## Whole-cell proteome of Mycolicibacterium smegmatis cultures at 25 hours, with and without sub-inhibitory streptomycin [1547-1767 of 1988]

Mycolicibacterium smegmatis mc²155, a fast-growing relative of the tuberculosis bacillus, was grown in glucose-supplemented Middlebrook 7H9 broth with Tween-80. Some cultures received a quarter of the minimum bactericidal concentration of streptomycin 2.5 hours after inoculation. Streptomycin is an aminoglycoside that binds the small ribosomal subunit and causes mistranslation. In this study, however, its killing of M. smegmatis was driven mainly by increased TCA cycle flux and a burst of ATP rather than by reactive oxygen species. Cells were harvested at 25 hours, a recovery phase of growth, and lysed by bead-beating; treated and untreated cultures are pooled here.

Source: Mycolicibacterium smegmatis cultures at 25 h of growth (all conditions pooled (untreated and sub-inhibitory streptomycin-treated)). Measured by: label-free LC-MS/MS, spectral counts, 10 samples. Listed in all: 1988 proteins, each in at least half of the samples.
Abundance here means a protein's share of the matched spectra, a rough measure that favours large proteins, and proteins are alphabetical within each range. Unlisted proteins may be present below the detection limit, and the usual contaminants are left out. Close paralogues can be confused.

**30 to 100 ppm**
  aac, Aminoglycoside 2'-N-acetyltransferase
  aroK, shikimate kinase
  coaA, Pantothenate kinase
  cobU, Cobinamide kinase / cobinamide phosphate guanyltransferase
  cynS, cyanate hydratase
  cysNC, sulfate adenylytransferase, large subunit/adenylylsulfate kinase
  dprE1, Decaprenylphosphoryl-beta-D-ribose oxidase
  fabG, 3-oxoacyl-(acyl-carrier-protein) reductase
  folE, GTP cyclohydrolase I
  folP, dihydropteroate synthase
  galK, galactokinase
  galT, galactose-1-phosphate uridylyltransferase
  hutI, Imidazolonepropionase
  ku, Non-homologous end joining protein Ku
  lerK, L-erythrulose 1-kinase
  mfd, transcription-repair coupling factor
  mftC, Mycofactocin maturase MftC
  mimG, Chaperonin-like protein MimG
  mmpl4a, Mmp14a protein
  mmpL4b, putative transport protein
  MSMEG_0042, TetR-family protein transcriptional regulator
  MSMEG_0096, peroxisomal hydratase-dehydrogenase-epimerase
  MSMEG_0120, probable transcriptional regulatory protein
  MSMEG_0139, mce-family protein mce1f
  MSMEG_0179, transcriptional regulator, GntR family protein
  MSMEG_0221, secreted protein
  MSMEG_0269, 3-oxoacyl-[acyl-carrier-protein] reductase
  MSMEG_0371, MaoC like domain protein
  MSMEG_0399, conserved domain protein
  MSMEG_0426, transcriptional regulator, GntR family protein
  MSMEG_0436, allophanate hydrolase subunit 1
  MSMEG_0444, agmatine deiminase
  MSMEG_0484, Formamidase
  MSMEG_0491, transcriptional regulator, LacI family protein
  MSMEG_0505, probable sugar ABC transporter, substrate-binding protein, putative
  MSMEG_0638, Conserved hypothetical proline and threonine rich protein
  MSMEG_0686, oxidoreductase
  MSMEG_0740, glycosyl hydrolase family protein 76
  MSMEG_0760, thioesterase family protein
  MSMEG_0767, Lumazine-binding protein
  MSMEG_0779, short-chain dehydrogenase/reductase SDR
  MSMEG_0782, aminotransferase class-III
  MSMEG_0833, Fis family transcriptional regulator
  MSMEG_0839, ATP-dependent protease La (LON) domain subfamily protein
  MSMEG_0842, Uncharacterized protein
  MSMEG_0916, transcriptional regulator, TetR family protein
  MSMEG_0923, DUF2993 domain-containing protein
  MSMEG_0924, Hydrolase, carbon-nitrogen family protein
  MSMEG_0964, pyridoxamine 5'-phosphate oxidase family protein
  MSMEG_0970, phosphoglycerate mutase family protein
  MSMEG_1015, Transcriptional regulator, TetR family protein
  MSMEG_1055, Hexapeptide transferase family protein
  MSMEG_1073, Oxidoreductase, short-chain dehydrogenase/reductase family protein
  MSMEG_1154, formyl-coenzyme A transferase
  MSMEG_1244, Uncharacterized protein
  MSMEG_1247, DUF3320 domain-containing protein
  MSMEG_1349, dgpf domain family protein
  MSMEG_1378, 1-phosphofructokinase
  MSMEG_1430, transcriptional regulator, TetR family protein
  MSMEG_1434, SnoaL-like domain-containing protein
  MSMEG_1492, transcriptional regulator, MarR family protein
  MSMEG_1600, Anti-sigma-D factor RsdA sigma factor binding region domain-containing protein
  MSMEG_1650, methyltransferase type 11
  MSMEG_1840, Rubredoxin
  MSMEG_1903, caib/baif family protein
  MSMEG_1927, cobyrinic Acid a,c-diamide synthase
  MSMEG_1958, PDZ domain family protein
  MSMEG_1979, antibiotic biosynthesis monooxygenase
  MSMEG_2029, 3-ketoacyl-ACP/CoA redutase
  MSMEG_2127, Uroporphyrin-III C-methyltransferase
  MSMEG_2252, flavin-type hydroxylase
  MSMEG_2363, amino acid-binding ACT
  MSMEG_2376, Uncharacterized protein
  MSMEG_2396, Uncharacterized protein
  MSMEG_2498, DUF3830 domain-containing protein
  MSMEG_2512, lactate 2-monooxygenase
  MSMEG_2725, glutamate transporter permease protein GluD
  MSMEG_2768, OB-fold nucleic acid binding domain protein
  MSMEG_2778, ribonuclease D
  MSMEG_2779, DUF3000 domain-containing protein
  MSMEG_2788, ATP/GTP-binding integral membrane protein
  MSMEG_2792, Clp amino terminal domain protein
  MSMEG_2868, transcriptional regulator, PadR family protein
  MSMEG_2897, CASTOR ACT domain-containing protein
  MSMEG_2901, SnoaL-like domain-containing protein
  MSMEG_2914, L-idonate 5-dehydrogenase
  MSMEG_3024, NovD
  MSMEG_3031, shikimate kinase
  MSMEG_3042, PyrR bifunctional protein
  MSMEG_3107, O-ureido-D-serine cyclo-ligase
  MSMEG_3113, carbohydrate kinase, fggy
  MSMEG_3142, HTH-type transcriptional repressor AcnR
  MSMEG_3148, DUF58 domain-containing protein
  MSMEG_3160, LAO/AO transport system ATPase
  MSMEG_3170, conserved domain protein
  MSMEG_3173, L-asparaginase
  MSMEG_3214, Restriction endonuclease
  MSMEG_3234, integral membrane protein
  MSMEG_3250, ABC transporter, ATP-binding protein
  MSMEG_3263, xylulose kinase
  MSMEG_3278, DUF385 domain-containing protein
  MSMEG_3281, spermidine/putrescine ABC transporter ATP-binding subunit
  MSMEG_3335, transcriptional regulator, IclR family protein, putative
  MSMEG_3372, transcriptional regulator, ArsR family protein
  MSMEG_3375, alcohol dehydrogenase
  MSMEG_3381, acyl carrier protein phosphodiesterase
  MSMEG_3426, short chain dehydrogenase
  MSMEG_3457, DoxD family protein/pyridine nucleotide-disulfide oxidoreductase
  MSMEG_3560, VOC domain-containing protein
  MSMEG_3603, Oxidoreductase, zinc-binding dehydrogenase family protein
  MSMEG_3686, Secreted protein
  MSMEG_3783, acyl-CoA dehydrogenase
  MSMEG_3786, D-amino acid deaminase
  MSMEG_3863, pyridoxamine 5'-phosphate oxidase family protein
  MSMEG_3885, DEAD/DEAH box helicase
  MSMEG_3904, LppK protein
  MSMEG_3944, Two component transcriptional regulatory protein devr
  MSMEG_3991, Cyclase
  MSMEG_4034, NAD dependent epimerase/dehydratase family protein
  MSMEG_4083, putative monooxygenase
  MSMEG_4128, Methyltransferase type 12 domain-containing protein
  MSMEG_4187, Cell envelope protein
  MSMEG_4192, DUF3090 domain-containing protein
  MSMEG_4261, ubiquinol-cytochrome c reductase cytochrome c subunit
  MSMEG_4263, ubiquinol-cytochrome c reductase cytochrome b subunit
  MSMEG_4287, integral membrane protein
  MSMEG_4334, Flavoprotein
  MSMEG_4338, possible transcriptional regulatory protein
  MSMEG_4348, acetolactate synthase large subunit
  MSMEG_4361, DUF1918 domain-containing protein
  MSMEG_4475, LppP protein
  MSMEG_4479, Uncharacterized protein
  MSMEG_4495, CBS domain protein
  MSMEG_4518, Alpha-helical coiled-coil protein
  MSMEG_4595, probable serine/threonine-protein kinase PknH, putative
  MSMEG_4644, molybdopterin-guanine dinucleotide biosynthesis protein A
  MSMEG_4647, carbohydrate kinase, PfkB, putative
  MSMEG_4651, AP endonuclease, family protein 2
  MSMEG_4689, DUF732 domain-containing protein
  MSMEG_4707, non-heme bromoperoxidase BPO-A2
  MSMEG_4717, Carboxyl transferase domain protein
  MSMEG_4724, oligoribonuclease
  MSMEG_4834, L-carnitine dehydratase/bile acid-inducible protein F
  MSMEG_4884, Uncharacterized protein
  MSMEG_4910, ATP-dependent Clp protease adaptor protein ClpS
  MSMEG_4948, Sua5/YciO/YrdC/YwlC family protein
  MSMEG_4953, putative transcriptional regulator
  MSMEG_4973, glyoxalase/bleomycin resistance protein/dioxygenase
  MSMEG_4974, rrf2 family protein (putative transcriptional regulator)
  MSMEG_5028, HIT family protein
  MSMEG_5030, Deazaflavin-dependent nitroreductase family protein
  MSMEG_5148, CTP pyrophosphohydrolase
  MSMEG_5155, nitroreductase
  MSMEG_5172, Uncharacterized protein
  MSMEG_5246, NAD(P)H nitroreductase acg
  MSMEG_5452, DUF5642 domain-containing protein
  MSMEG_5491, putative acyl-CoA dehydrogenase
  MSMEG_5505, DUF1707 domain-containing protein
  MSMEG_5554, antar domain protein
  MSMEG_5590, Putative glutamate--cysteine ligase 2-3
  MSMEG_5593, pyruvate dehydrogenase
  MSMEG_5617, immunogenic protein MPT63
  MSMEG_5678, glyoxalase/bleomycin resistance protein/dioxygenase
  MSMEG_5722, Uncharacterized protein
  MSMEG_5728, polysaccharide deacetylase family protein
  MSMEG_5752, Knr4/Smi1-like domain-containing protein
  MSMEG_5766, DUF732 domain-containing protein
  MSMEG_5849, RelA/SpoT domain-containing protein
  MSMEG_5862, short chain dehydrogenase
  MSMEG_5897, virulence factor mce family protein
  MSMEG_5996, acetyl-CoA acetyltransferase
  MSMEG_6106, epoxide hydrolase
  MSMEG_6109, LpqG protein
  MSMEG_6112, Hydrolase
  MSMEG_6145, Uncharacterized protein
  MSMEG_6180, secreted protein
  MSMEG_6194, beta-lactamase related protein
  MSMEG_6197, diaminopimelate decarboxylase
  MSMEG_6201, Transglycosylase
  MSMEG_6224, Retinal pigment epithelial membrane protein
  MSMEG_6265, transcriptional regulator
  MSMEG_6281, N-acetylmuramoyl-L-alanine amidase
  MSMEG_6307, glutamine-binding periplasmic protein/glutamine transport system permease protein
  MSMEG_6319, penicillin-binding protein, transpeptidase
  MSMEG_6380, WXG100 family type VII secretion target
  MSMEG_6394, Carboxylesterase Culp6 homolog
  MSMEG_6423, Glycerophosphoryl diester phosphodiesterase family protein
  MSMEG_6519, pyridoxamine 5'-phosphate oxidase family protein
  MSMEG_6540, virulence factor Mce family protein
  MSMEG_6649, Methylenetetrahydrofolate reductase
  MSMEG_6663, C5-O-methyltransferase
  MSMEG_6687, aldehyde dehydrogenase, thermostable
  MSMEG_6760, Activator of Hsp90 ATPase homologue 1/2-like C-terminal domain-containing protein
  MSMEG_6842, 2,2-dialkylglycine decarboxylase
  MSMEG_6862, putative transcription regulator
  MSMEG_6886, transcriptional regulator
  MSMEG_6903, transcriptional regulator, PadR family protein
  MSMEG_6911, ABC transporter, ATP-binding protein GluA
  MSMEG_6916, short chain dehydrogenase
  MSMEG_6920, Transmembrane protein
  MSMEG_6935, N-acetylmuramoyl-L-alanine amidase
  MSMEG_6939, Soj family protein
  mtnN, MTA/SAH nucleosidase
  murC, UDP-N-acetylmuramate--L-alanine ligase
  mutT1, 8-oxo-(d)GTP phosphatase
  pcaH, protocatechuate 3,4-dioxygenase, beta subunit
  pcrA, ATP-dependent DNA helicase PcrA
  pdxT, Pyridoxal 5'-phosphate synthase subunit PdxT
  phoH2, Protein PhoH2
  phoU, phosphate transport system regulatory protein PhoU
  ponA1, Penicillin-binding protein 1A
  pyk, pyruvate kinase
  pyrF, Orotidine 5'-phosphate decarboxylase
  recC, RecBCD enzyme subunit RecC
  rmlA, Glucose-1-phosphate thymidylyltransferase
  rpmB, ribosomal protein L28
  rpmG1, Large ribosomal subunit protein bL33A
  rpsL, Small ribosomal subunit protein uS12
  thiS, thiamine biosynthesis protein ThiS
  topoN, Topoisomerase subunit TopoN
  trmD, tRNA (guanine-N1)-methyltransferase